Title: Trypanosoma cruzi Tc00.1047053507689.40 – Glutamamyl carboxypeptidase, putative [Q4CYZ5]

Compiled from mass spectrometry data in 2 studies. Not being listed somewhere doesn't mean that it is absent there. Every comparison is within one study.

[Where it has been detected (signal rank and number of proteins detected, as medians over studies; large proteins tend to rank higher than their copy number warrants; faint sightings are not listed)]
  cultured cells [no. 31 of 1900 (1 study)]
  trypomastigotes [no. 130 of 3400 (1 study)]
  epimastigotes [no. 220 of 7500 (1 study)]
  cultured cells [no. 190 of 1900 (1 study)]
  amastigotes [no. 580 of 4700 (1 study)]